# Ataxin 2 like (ATXN2L), Sus scrofa

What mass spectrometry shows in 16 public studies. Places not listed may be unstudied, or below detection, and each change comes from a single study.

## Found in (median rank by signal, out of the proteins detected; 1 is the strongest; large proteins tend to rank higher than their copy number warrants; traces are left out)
* granulosa cells; rank 950 of 4300 (1 study)
* anterior pituitary cells; rank 1300 of 6400 (1 study)
* pancreatic ductal organoids; rank 1600 of 8300 (1 study)
* endometrium; rank 1500 of 5100 (1 study)
* IPEC-J2 cells; rank 960 of 2000 (1 study)
* IPEC-J2 cells (Sus scrofa with Salmonella enterica); rank 1100 of 2100 (1 study)
* pituitary gland; rank 2000 of 6400 (1 study)
* peripheral blood mononuclear cells; rank 1300 of 2800 (1 study)
* cerebral cortex; rank 1900 of 4600 (1 study)
* liver; rank 2200 of 5600 (1 study)
* left ventricle; rank 2100 of 5000 (1 study)
* right ventricle; rank 2200 of 5000 (1 study)
* left atrium; rank 2300 of 5200 (1 study)
* pancreas; rank 2500 of 6500 (2 studies, 2200 to 2900)
* right atrium; rank 2300 of 5200 (1 study)
* duodenum; rank 1900 of 3500 (1 study)
* jejunum; rank 2000 of 3500 (1 study)
* distal colon; rank 2000 of 3200 (1 study)
* lung; rank 2400 of 4600 (1 study)
* longissimus dorsi muscle; rank 2700 of 5100 (1 study)
* caudate nucleus; rank 2700 of 5100 (1 study)
* ileum; rank 2200 of 3300 (1 study)
* lung; rank 3600 of 6100 (1 study)